# C10H14ORF166 (Chromosome 14 open reading frame 166 ortholog) in Bos taurus

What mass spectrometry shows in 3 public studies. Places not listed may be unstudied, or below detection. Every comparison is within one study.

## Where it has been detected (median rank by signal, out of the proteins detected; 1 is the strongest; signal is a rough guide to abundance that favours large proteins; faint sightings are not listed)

* testis — rank 420 of 4400 (1 study)
* anterior pituitary — rank 720 of 3800 (1 study)
* cumulus cells — rank 1400 of 2100 (1 study)